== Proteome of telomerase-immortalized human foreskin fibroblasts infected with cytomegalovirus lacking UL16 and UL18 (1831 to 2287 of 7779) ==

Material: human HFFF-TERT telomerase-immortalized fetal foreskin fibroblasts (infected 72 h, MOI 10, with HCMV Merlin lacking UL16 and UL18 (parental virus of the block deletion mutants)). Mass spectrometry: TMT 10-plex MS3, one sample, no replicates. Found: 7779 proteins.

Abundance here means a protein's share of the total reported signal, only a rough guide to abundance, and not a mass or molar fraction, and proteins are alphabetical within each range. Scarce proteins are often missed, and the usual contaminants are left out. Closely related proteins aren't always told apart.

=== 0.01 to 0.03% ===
AACS – Acetoacetyl-CoA synthetase
AASS – Alpha-aminoadipic semialdehyde synthase, mitochondrial
ABCC4 – ATP-binding cassette sub-family C member 4
ABCF3 – ATP-binding cassette sub-family F member 3
ABHD12 – Lysophosphatidylserine lipase ABHD12
ABR – Active breakpoint cluster region-related protein
ABRAXAS2 – BRISC complex subunit Abraxas 2
ACBD5 – Acyl-CoA-binding domain-containing protein 5
ADA – Adenosine deaminase
ADAMTS1 – A disintegrin and metalloproteinase with thrombospondin motifs 1
ADPRS – ADP-ribosylhydrolase ARH3
AFAP1 – Actin filament-associated protein 1
AHCYL2 – Adenosylhomocysteinase 3
AIMP2 – Aminoacyl tRNA synthase complex-interacting multifunctional protein 2
AK1 – Adenylate kinase isoenzyme 1
AKAP1 – A-kinase anchor protein 1, mitochondrial
AKAP8L – A-kinase anchor protein 8-like
ALDH1A1 – Aldehyde dehydrogenase 1A1
AP1M1 – AP-1 complex subunit mu-1
APOE – Apolipoprotein E
APOOL – MICOS complex subunit MIC27
APPL2 – DCC-interacting protein 13-beta
ARAP1 – Arf-GAP with Rho-GAP domain, ANK repeat and PH domain-containing protein 1
ARFGAP1 – ADP-ribosylation factor GTPase-activating protein 1
ARFGAP2 – ADP-ribosylation factor GTPase-activating protein 2
ARFGEF2 – Brefeldin A-inhibited guanine nucleotide-exchange protein 2
ARFGEF3 – Brefeldin A-inhibited guanine nucleotide-exchange protein 3
ARHGAP12 – Rho GTPase-activating protein 12
ARID1A – AT-rich interactive domain-containing protein 1A
ARID1B – AT-rich interactive domain-containing protein 1B
ARPC1A – Actin-related protein 2/3 complex subunit 1A
ARPC5L – Actin-related protein 2/3 complex subunit 5-like protein
ASAH1 – Acid ceramidase
ASAP1 – Arf-GAP with SH3 domain, ANK repeat and PH domain-containing protein 1
ASL – Argininosuccinate lyase
ATG5 – Autophagy protein 5
ATOX1 – Copper transport protein ATOX1
ATP2B1 – Plasma membrane calcium-transporting ATPase 1
ATP5IF1 – ATPase inhibitor, mitochondrial
BAG2 – BAG family molecular chaperone regulator 2
BAG6 – Large proline-rich protein BAG6
BCAP29 – B-cell receptor-associated protein 29
BCAS2 – Pre-mRNA-splicing factor SPF27
BCR – Breakpoint cluster region protein
BLMH – Bleomycin hydrolase
BLVRA – Biliverdin reductase A
BMP2K – BMP-2-inducible protein kinase
BOP1 – Ribosome biogenesis protein BOP1
BROX – BRO1 domain-containing protein BROX
BZW2 – eIF5-mimic protein 1
C1QBP – Complement component 1 Q subcomponent-binding protein, mitochondrial
CACNA2D1 – Voltage-dependent calcium channel subunit alpha-2/delta-1
CALCOCO1 – Calcium-binding and coiled-coil domain-containing protein 1
CAMK2G – Calcium/calmodulin-dependent protein kinase type II subunit gamma
CAPZA1 – F-actin-capping protein subunit alpha-1
CAPZA2 – F-actin-capping protein subunit alpha-2
CARM1 – Histone-arginine methyltransferase CARM1
CCDC22 – Coiled-coil domain-containing protein 22
CCN1 – CCN family member 1
CCPG1 – Cell cycle progression protein 1
CCS – Copper chaperone for superoxide dismutase
CD2BP2 – CD2 antigen cytoplasmic tail-binding protein 2
CDC27 – Cell division cycle protein 27 homolog
CDK5RAP3 – CDK5 regulatory subunit-associated protein 3
CENPF – Centromere protein F
CEP41 – Centrosomal protein of 41 kDa
CHCHD4 – Mitochondrial intermembrane space import and assembly protein 40
CHMP5 – Charged multivesicular body protein 5
CLPB – Mitochondrial disaggregase
CLU – Clusterin
CLUH – Clustered mitochondria protein homolog
CMAS – N-acylneuraminate cytidylyltransferase
COIL – Coilin
COMT – Catechol O-methyltransferase
COPE – Coatomer subunit epsilon
COX5A – Cytochrome c oxidase subunit 5A, mitochondrial
CPPED1 – Serine/threonine-protein phosphatase CPPED1
CPSF7 – Cleavage and polyadenylation specificity factor subunit 7
CTH – Cystathionine gamma-lyase
CTIF – CBP80/20-dependent translation initiation factor
CTPS2 – CTP synthase 2
CTSC – Dipeptidyl peptidase 1
CVC1 – Capsid vertex component 1 from Human cytomegalovirus
CWC15 – Spliceosome-associated protein CWC15 homolog
CWC22 – Pre-mRNA-splicing factor CWC22 homolog
CYFIP1 – Cytoplasmic FMR1-interacting protein 1
CYRIB – CYFIP-related Rac1 interactor B
DAAM1 – Disheveled-associated activator of morphogenesis 1
DBNL – Drebrin-like protein
DCPS – m7GpppX diphosphatase
DDX10 – Probable ATP-dependent RNA helicase DDX10
DHRS7 – Dehydrogenase/reductase SDR family member 7
DHX37 – Probable ATP-dependent RNA helicase DHX37
DICER1 – Endoribonuclease Dicer
DIS3L2 – DIS3-like exonuclease 2
DLG5 – Disks large homolog 5
DNAJA3 – DnaJ homolog subfamily A member 3, mitochondrial
DNAJB12 – DnaJ homolog subfamily B member 12
DNAJC9 – DnaJ homolog subfamily C member 9
DNTTIP2 – Deoxynucleotidyltransferase terminal-interacting protein 2
DOCK5 – Dedicator of cytokinesis protein 5
DOCK6 – Dedicator of cytokinesis protein 6
DPF2 – Zinc finger protein ubi-d4
DPP9 – Dipeptidyl peptidase 9
DRG1 – Developmentally-regulated GTP-binding protein 1
DTYMK – Thymidylate kinase
DYNLRB1 – Dynein light chain roadblock-type 1
ECM1 – Extracellular matrix protein 1
EDC3 – Enhancer of mRNA-decapping protein 3
EEFSEC – Selenocysteine-specific elongation factor
EFHD2 – EF-hand domain-containing protein D2
EIF2AK2 – Interferon-induced, double-stranded RNA-activated protein kinase
EIF2B2 – Translation initiation factor eIF2B subunit beta
EIF2B4 – Translation initiation factor eIF2B subunit delta
EIF2D – Eukaryotic translation initiation factor 2D
EIF6 – Eukaryotic translation initiation factor 6
ELOA – Elongin-A
ELOC – Elongin-C
ELP3 – Elongator complex protein 3
EMC3 – ER membrane protein complex subunit 3
EML2 – Echinoderm microtubule-associated protein-like 2
ENO3 – Beta-enolase
EPB41 – Protein 4.1
EPN1 – Epsin-1
EPS8L2 – Epidermal growth factor receptor kinase substrate 8-like protein 2
ESYT2 – Extended synaptotagmin-2
EXOC3 – Exocyst complex component 3
EXOC5 – Exocyst complex component 5
FAM3C – Protein FAM3C
FAM98B – Protein FAM98B
FAP – Prolyl endopeptidase FAP
FAT1 – Protocadherin Fat 1
FBLN1 – Fibulin-1
FCHO2 – F-BAR domain only protein 2
FKBP1A – Peptidyl-prolyl cis-trans isomerase FKBP1A
FKBP2 – Peptidyl-prolyl cis-trans isomerase FKBP2
FKBP8 – Peptidyl-prolyl cis-trans isomerase FKBP8
FMR1 – Fragile X messenger ribonucleoprotein 1
FTO – Alpha-ketoglutarate-dependent dioxygenase FTO
FYTTD1 – UAP56-interacting factor
GALK1 – Galactokinase
GAPVD1 – GTPase-activating protein and VPS9 domain-containing protein 1
GATAD2A – Transcriptional repressor p66-alpha
GATD3 – Glutamine amidotransferase-like class 1 domain-containing protein 3, mitochondrial
GCLM – Glutamate--cysteine ligase regulatory subunit
GET3 – ATPase GET3
GGH – Gamma-glutamyl hydrolase
gH – Envelope glycoprotein H from Human cytomegalovirus
GLA – Alpha-galactosidase A
GLB1 – Beta-galactosidase
GMPPA – Mannose-1-phosphate guanylyltransferase regulatory subunit alpha
GNAI2 – Guanine nucleotide-binding protein G(i) subunit alpha-2
GNB1L – Guanine nucleotide-binding protein subunit beta-like protein 1
GNB2 – Guanine nucleotide-binding protein G(I)/G(S)/G(T) subunit beta-2
GNL1 – Guanine nucleotide-binding protein-like 1
GNPAT – Dihydroxyacetone phosphate acyltransferase
GNPDA1 – Glucosamine-6-phosphate deaminase 1
GORASP2 – Golgi reassembly-stacking protein 2
GPD1L – Glycerol-3-phosphate dehydrogenase 1-like protein
GPHN – Gephyrin
GRHPR – Glyoxylate reductase/hydroxypyruvate reductase
GRN – Progranulin
GRSF1 – G-rich sequence factor 1
GTF2F1 – General transcription factor IIF subunit 1
GTF2F2 – General transcription factor IIF subunit 2
GTPBP1 – GTP-binding protein 1
H1-5 – Histone H1.5
H6PD – GDH/6PGL endoplasmic bifunctional protein
HABP4 – Intracellular hyaluronan-binding protein 4
HERC1 – Probable E3 ubiquitin-protein ligase HERC1
HIBADH – 3-hydroxyisobutyrate dehydrogenase, mitochondrial
HLA-A – HLA class I histocompatibility antigen, A alpha chain
HMGA1 – High mobility group protein HMG-I/HMG-Y
HMGA2 – High mobility group protein HMGI-C
HMGB2 – High mobility group protein B2
HMGCL – Hydroxymethylglutaryl-CoA lyase, mitochondrial
HSBP1 – Heat shock factor-binding protein 1
HSD17B12 – Very-long-chain 3-oxoacyl-CoA reductase
HSPA13 – Heat shock 70 kDa protein 13
HSPA6 – Heat shock 70 kDa protein 6
HTT – Huntingtin
ICAM1 – Intercellular adhesion molecule 1
IFIT5 – Interferon-induced protein with tetratricopeptide repeats 5
IFT27 – Intraflagellar transport protein 27 homolog
ILKAP – Integrin-linked kinase-associated serine/threonine phosphatase 2C
ILVBL – 2-hydroxyacyl-CoA lyase 2
IMPA1 – Inositol monophosphatase 1
INTS12 – Integrator complex subunit 12
IPO4 – Importin-4
IPO9 – Importin-9
ITGA3 – Integrin alpha-3
ITSN2 – Intersectin-2
KATNAL1 – Katanin p60 ATPase-containing subunit A-like 1
KDM2A – Lysine-specific demethylase 2A
KIAA1191 – Putative monooxygenase p33MONOX
KIF13A – Kinesin-like protein KIF13A
KIF3B – Kinesin-like protein KIF3B
KLC2 – Kinesin light chain 2
KNOP1 – Lysine-rich nucleolar protein 1
KPNA1 – Importin subunit alpha-5
KRR1 – KRR1 small subunit processome component homolog
LARP4B – La-related protein 4B
LGALS3 – Galectin-3
LMCD1 – LIM and cysteine-rich domains protein 1
LRRFIP2 – Leucine-rich repeat flightless-interacting protein 2
LRSAM1 – E3 ubiquitin-protein ligase LRSAM1
MAD1L1 – Mitotic spindle assembly checkpoint protein MAD1
MAGOHB – Protein mago nashi homolog 2
MAP7D3 – MAP7 domain-containing protein 3
MAPKAPK3 – MAP kinase-activated protein kinase 3
MAT2B – Methionine adenosyltransferase 2 subunit beta
MCAM – Cell surface glycoprotein MUC18
MCCC1 – Methylcrotonoyl-CoA carboxylase subunit alpha, mitochondrial
MECP2 – Methyl-CpG-binding protein 2
MED1 – Mediator of RNA polymerase II transcription subunit 1
MFAP1 – Microfibrillar-associated protein 1
MLEC – Malectin
MMUT – Methylmalonyl-CoA mutase, mitochondrial
MOGS – Mannosyl-oligosaccharide glucosidase
MOSPD2 – Motile sperm domain-containing protein 2
MRPS23 – Small ribosomal subunit protein mS23
MRPS31 – Small ribosomal subunit protein mS31
MRPS5 – Small ribosomal subunit protein uS5m
MRPS9 – Small ribosomal subunit protein uS9m
MRTO4 – mRNA turnover protein 4 homolog
MYH14 – Myosin-14
MYL3 – Myosin light chain 3
NAGK – N-acetyl-D-glucosamine kinase
NCOA5 – Nuclear receptor coactivator 5
NCOR2 – Nuclear receptor corepressor 2
NDUFA10 – NADH dehydrogenase [ubiquinone] 1 alpha subcomplex subunit 10, mitochondrial
NDUFA9 – NADH dehydrogenase [ubiquinone] 1 alpha subcomplex subunit 9, mitochondrial
NDUFAF2 – NADH dehydrogenase [ubiquinone] 1 alpha subcomplex assembly factor 2
NDUFB10 – NADH dehydrogenase [ubiquinone] 1 beta subcomplex subunit 10
NDUFB11 – NADH dehydrogenase [ubiquinone] 1 beta subcomplex subunit 11, mitochondrial
NDUFB6 – NADH dehydrogenase [ubiquinone] 1 beta subcomplex subunit 6
NDUFS2 – NADH dehydrogenase [ubiquinone] iron-sulfur protein 2, mitochondrial
NEFH – Neurofilament heavy polypeptide
NEFM – Neurofilament medium polypeptide
NELFE – Negative elongation factor E
NEMF – Ribosome quality control complex subunit NEMF
NFS1 – Cysteine desulfurase
NMD3 – 60S ribosomal export protein NMD3
NOC2L – Nucleolar complex protein 2 homolog
NOL8 – Nucleolar protein 8
NOP14 – Nucleolar protein 14
NOSIP – Nitric oxide synthase-interacting protein
NPC2 – NPC intracellular cholesterol transporter 2
NRBP1 – Nuclear receptor-binding protein
NSUN5 – 28S rRNA (cytosine-C(5))-methyltransferase
NUDCD1 – NudC domain-containing protein 1
NUDT9 – ADP-ribose pyrophosphatase, mitochondrial
OTUD7B – OTU domain-containing protein 7B
OTULIN – Ubiquitin thioesterase otulin
OXR1 – Oxidation resistance protein 1
P3H3 – Prolyl 3-hydroxylase 3
PAF1 – RNA polymerase II-associated factor 1 homolog
PAK1IP1 – p21-activated protein kinase-interacting protein 1
PAK3 – Serine/threonine-protein kinase PAK 3
PARG – Poly(ADP-ribose) glycohydrolase
PARN – Poly(A)-specific ribonuclease PARN
PCF11 – Pre-mRNA cleavage complex 2 protein Pcf11
PCNP – PEST proteolytic signal-containing nuclear protein
PDCD5 – Programmed cell death protein 5
PDE4DIP – Myomegalin
PDLIM4 – PDZ and LIM domain protein 4
PDPR – Pyruvate dehydrogenase phosphatase regulatory subunit, mitochondrial
PEBP1 – Phosphatidylethanolamine-binding protein 1
PFDN2 – Prefoldin subunit 2
PFDN6 – Prefoldin subunit 6
PGM2L1 – Glucose 1,6-bisphosphate synthase
PGM5 – Phosphoglucomutase-like protein 5
PGP – Glycerol-3-phosphate phosphatase
PHF14 – PHD finger protein 14
PHLDB1 – Pleckstrin homology-like domain family B member 1
PI4K2A – Phosphatidylinositol 4-kinase type 2-alpha
PI4KA – Phosphatidylinositol 4-kinase alpha
PIK3R4 – Phosphoinositide 3-kinase regulatory subunit 4
PIP4K2B – Phosphatidylinositol 5-phosphate 4-kinase type-2 beta
PKLR – Pyruvate kinase PKLR
PKN2 – Serine/threonine-protein kinase N2
PLCD1 – 1-phosphatidylinositol 4,5-bisphosphate phosphodiesterase delta-1
PLRG1 – Pleiotropic regulator 1
PLXNB2 – Plexin-B2
PNKP – Bifunctional polynucleotide phosphatase/kinase
POFUT2 – GDP-fucose protein O-fucosyltransferase 2
POGLUT3 – Protein O-glucosyltransferase 3
POGZ – Pogo transposable element with ZNF domain
POLR3A – DNA-directed RNA polymerase III subunit RPC1
PPIL4 – Peptidyl-prolyl cis-trans isomerase-like 4
PPP1CA – Serine/threonine-protein phosphatase PP1-alpha catalytic subunit
PPP1R8 – Nuclear inhibitor of protein phosphatase 1
PPP4R1 – Serine/threonine-protein phosphatase 4 regulatory subunit 1
PPP4R2 – Serine/threonine-protein phosphatase 4 regulatory subunit 2
PPP4R3A – Serine/threonine-protein phosphatase 4 regulatory subunit 3A
PRKAR1A – cAMP-dependent protein kinase type I-alpha regulatory subunit
PRKAR2B – cAMP-dependent protein kinase type II-beta regulatory subunit
PRPF31 – U4/U6 small nuclear ribonucleoprotein Prp31
PRPSAP1 – Phosphoribosyl pyrophosphate synthase-associated protein 1
PRRC1 – Protein PRRC1
PSMB3 – Proteasome subunit beta type-3
PSMD8 – 26S proteasome non-ATPase regulatory subunit 8
PSME3 – Proteasome activator complex subunit 3
PSPH – Phosphoserine phosphatase
PTGES3 – Prostaglandin E synthase 3
PTMA – Prothymosin alpha
PTMS – Parathymosin
PTPA – Serine/threonine-protein phosphatase 2A activator
PURA – Transcriptional activator protein Pur-alpha
PWP2 – Periodic tryptophan protein 2 homolog
PXDN – Peroxidasin homolog
Q6ZSR9 – Uncharacterized protein FLJ45252
QDPR – Dihydropteridine reductase
RAB13 – Ras-related protein Rab-13
RAB2B – Ras-related protein Rab-2B
RAB5C – Ras-related protein Rab-5C
RAB8A – Ras-related protein Rab-8A
RABEP2 – Rab GTPase-binding effector protein 2
RAD21 – Double-strand-break repair protein rad21 homolog
RALGAPA1 – Ral GTPase-activating protein subunit alpha-1
RANBP6 – Ran-binding protein 6
RAP1BL – Ras-related protein Rap-1b-like protein
RAP1GDS1 – Rap1 GTPase-GDP dissociation stimulator 1
RBBP5 – Retinoblastoma-binding protein 5
RBM22 – Pre-mRNA-splicing factor RBM22
RCC1 – Regulator of chromosome condensation
RCOR3 – REST corepressor 3
REXO2 – Oligoribonuclease, mitochondrial
RIGI – Antiviral innate immune response receptor RIG-I
RIPK1 – Receptor-interacting serine/threonine-protein kinase 1
RNF114 – E3 ubiquitin-protein ligase RNF114
RNF214 – RING finger protein 214
RPL27A – Large ribosomal subunit protein uL15
RPL29 – Large ribosomal subunit protein eL29
RPRD2 – Regulation of nuclear pre-mRNA domain-containing protein 2
RPS20 – Small ribosomal subunit protein uS10
RPS26 – Small ribosomal subunit protein eS26
RPS6KA1 – Ribosomal protein S6 kinase alpha-1
RRAGB – Ras-related GTP-binding protein B
RRM1 – Ribonucleoside-diphosphate reductase large subunit
RRP9 – U3 small nucleolar RNA-interacting protein 2
RRS1 – Ribosome biogenesis regulatory protein homolog
S100A4 – Protein S100-A4
SACS – Sacsin
SAP18 – Histone deacetylase complex subunit SAP18
SAR1A – Small COPII coat GTPase SAR1A
SCARB2 – Lysosome membrane protein 2
SCP – Small capsomere-interacting protein from Human cytomegalovirus
SDAD1 – Protein SDA1 homolog
SEC61A1 – Protein transport protein Sec61 subunit alpha isoform 1
SEH1L – Nucleoporin SEH1
SEPTIN5 – Septin-5
SF3A2 – Splicing factor 3A subunit 2
SGCD – Delta-sarcoglycan
SGPL1 – Sphingosine-1-phosphate lyase 1
SH3BGRL – Adapter SH3BGRL
SIN3A – Paired amphipathic helix protein Sin3a
SKIC2 – Superkiller complex protein 2
SLC25A6 – ADP/ATP translocase 3
SLC27A4 – Long-chain fatty acid transport protein 4
SMARCE1 – SWI/SNF-related matrix-associated actin-dependent regulator of chromatin subfamily E member 1
SMC6 – Structural maintenance of chromosomes protein 6
SNAP29 – Synaptosomal-associated protein 29
SNRPA1 – U2 small nuclear ribonucleoprotein A'
SNRPD3 – Small nuclear ribonucleoprotein Sm D3
SNTB2 – Beta-2-syntrophin
SNX3 – Sorting nexin-3
SNX4 – Sorting nexin-4
SOAT1 – Sterol O-acyltransferase 1
SPATS2 – Spermatogenesis-associated serine-rich protein 2
SPR – Sepiapterin reductase
SPTBN2 – Spectrin beta chain, non-erythrocytic 2
SPTLC1 – Serine palmitoyltransferase 1
SPTLC2 – Serine palmitoyltransferase 2
SRCAP – Helicase SRCAP
SREK1 – Splicing regulatory glutamine/lysine-rich protein 1
SRFBP1 – Serum response factor-binding protein 1
SRGAP2 – SLIT-ROBO Rho GTPase-activating protein 2
SRI – Sorcin
SRPK2 – SRSF protein kinase 2
SRSF10 – Serine/arginine-rich splicing factor 10
SSR1 – Translocon-associated protein subunit alpha
STAM – Signal transducing adapter molecule 1
STAU2 – Double-stranded RNA-binding protein Staufen homolog 2
STK38 – Serine/threonine-protein kinase 38
STXBP2 – Syntaxin-binding protein 2
SURF6 – Surfeit locus protein 6
SYNJ1 – Synaptojanin-1
TANC1 – Protein TANC1
TAOK1 – Serine/threonine-protein kinase TAO1
TBC1D13 – TBC1 domain family member 13
TBC1D9B – TBC1 domain family member 9B
TBCB – Tubulin-folding cofactor B
TBK1 – Serine/threonine-protein kinase TBK1
TBL1XR1 – F-box-like/WD repeat-containing protein TBL1XR1
TCEAL3 – Transcription elongation factor A protein-like 3
TEX2 – Testis-expressed protein 2
TFIP11 – Tuftelin-interacting protein 11
THOC5 – THO complex subunit 5
TIMM10 – Mitochondrial import inner membrane translocase subunit Tim10
TIMM13 – Mitochondrial import inner membrane translocase subunit Tim13
TKFC – Triokinase/FMN cyclase
TNPO2 – Transportin-2
TOMM6 – Mitochondrial import receptor subunit TOM6 homolog
TOR1A – Torsin-1A
TOR1AIP2 – Torsin-1A-interacting protein 2
TP53BP2 – Apoptosis-stimulating of p53 protein 2
TP53I3 – Quinone oxidoreductase PIG3
TPM1 – Tropomyosin alpha-1 chain
TPX2 – Targeting protein for Xklp2
TRAPPC11 – Trafficking protein particle complex subunit 11
TRMT1 – tRNA (guanine(26)-N(2))-dimethyltransferase
TRNT1 – CCA tRNA nucleotidyltransferase 1, mitochondrial
TSN – Translin
TSPO – Translocator protein
TSR1 – Pre-rRNA-processing protein TSR1 homolog
TTF2 – Transcription termination factor 2
TTLL12 – Tubulin--tyrosine ligase-like protein 12
TUT7 – Terminal uridylyltransferase 7
UBE2K – Ubiquitin-conjugating enzyme E2 K
UBE2L3 – Ubiquitin-conjugating enzyme E2 L3
UBE2M – NEDD8-conjugating enzyme Ubc12
UBE4A – Ubiquitin conjugation factor E4 A
UBFD1 – Ubiquitin domain-containing protein UBFD1
UBR1 – E3 ubiquitin-protein ligase UBR1
UL13 – Uncharacterized protein UL13 from Human cytomegalovirus
UL135 – Protein UL135 from Human cytomegalovirus
UL146 – Chemokine vCXCL1 from Human cytomegalovirus
UL88 – Protein UL88 from Human cytomegalovirus
UL95 – Protein UL95 from Human cytomegalovirus
UL99 – Cytoplasmic envelopment protein 3 from Human cytomegalovirus
UROD – Uroporphyrinogen decarboxylase
USE1 – Vesicle transport protein USE1
USP19 – Ubiquitin carboxyl-terminal hydrolase 19
UTP15 – U3 small nucleolar RNA-associated protein 15 homolog
UTP6 – U3 small nucleolar RNA-associated protein 6 homolog
VAPB – Vesicle-associated membrane protein-associated protein B/C
VPS29 – Vacuolar protein sorting-associated protein 29
VPS33A – Vacuolar protein sorting-associated protein 33A
VPS33B – Vacuolar protein sorting-associated protein 33B
VPS35L – VPS35 endosomal protein-sorting factor-like
VPS4A – Vacuolar protein sorting-associated protein 4A
VPS8 – Vacuolar protein sorting-associated protein 8 homolog
VTA1 – Vacuolar protein sorting-associated protein VTA1 homolog
WASH2P – WAS protein family homolog 2
WASHC4 – WASH complex subunit 4
WDR12 – Ribosome biogenesis protein WDR12
WDR33 – pre-mRNA 3' end processing protein WDR33
WDR43 – WD repeat-containing protein 43
WDR45 – WD repeat domain phosphoinositide-interacting protein 4
WDR70 – WD repeat-containing protein 70
WNK1 – Serine/threonine-protein kinase WNK1
YARS2 – Tyrosine--tRNA ligase, mitochondrial
ZC2HC1A – Zinc finger C2HC domain-containing protein 1A
ZC3H13 – Zinc finger CCCH domain-containing protein 13
ZC3H14 – Zinc finger CCCH domain-containing protein 14
ZNFX1 – NFX1-type zinc finger-containing protein 1